Title: Ngn3-positive versus Ngn3-negative pancreatic epithelial cells in E15.5 mouse embryos

Embryonic day 15.5 pancreatic epithelial cells from Ngn3-Venus fusion reporter mice were sorted into Venus-positive cells, which are enriched for endocrine progenitors, and Venus-negative cells. Ngn3 (neurogenin 3) is the transcription factor that commits pancreatic progenitors to the hormone-producing endocrine lineage. The comparison shows which proteins change as cells enter this lineage.

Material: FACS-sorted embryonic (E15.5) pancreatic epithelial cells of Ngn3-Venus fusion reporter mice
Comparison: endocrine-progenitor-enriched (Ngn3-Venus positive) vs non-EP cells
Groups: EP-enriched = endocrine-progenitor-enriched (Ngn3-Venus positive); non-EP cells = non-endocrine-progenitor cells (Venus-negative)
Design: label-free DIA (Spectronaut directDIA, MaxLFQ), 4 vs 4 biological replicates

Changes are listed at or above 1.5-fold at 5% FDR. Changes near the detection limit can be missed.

Of 5003 proteins compared, 7 were higher and 4 lower in “EP-enriched” than in “non-EP cells”.

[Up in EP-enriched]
Chgb	50×, 4/4 agree
Scg3	17×, 4/4 agree
Pam	14×, 4/4 agree
Cpe	12×, 4/4 agree
Scg2	11×, 4/4 agree
Rbp4	9.7×, 4/4 agree
Cplx2	7.8×, 4/4 agree

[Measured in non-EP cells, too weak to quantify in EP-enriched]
Pipox	4/4 replicates
Chst2	4/4 replicates
Ccnd1	4/4 replicates
Melk	4/4 replicates

The proteins higher in the Ngn3-positive fraction include secretory granule components and enzymes that process peptide hormones: chromogranin B, secretogranins 2 and 3, carboxypeptidase E and peptidyl-glycine alpha-amidating monooxygenase. They also include the exocytosis regulator complexin-2 and retinol-binding protein 4. This points to an early start of the endocrine secretory machinery. Cyclin D1 and MELK, both linked to cell proliferation, were not detected in the Ngn3-positive fraction, which fits the slowing of division in progenitors committing to the endocrine fate. The positive fraction is enriched rather than pure and may include newly formed hormone-expressing cells.